CG6726, Aminoacylase-1, Drosophila melanogaster

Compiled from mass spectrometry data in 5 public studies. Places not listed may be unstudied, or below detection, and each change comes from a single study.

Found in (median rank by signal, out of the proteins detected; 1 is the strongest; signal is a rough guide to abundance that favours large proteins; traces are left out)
* midgut — #160 of 1400 (1 study)
* whole body — #670 of 3100 (1 study)
* embryo — #670 of 1600 (1 study)
* S2R+ cells — #1900 of 4200 (1 study)
* head — #2300 of 5300 (1 study)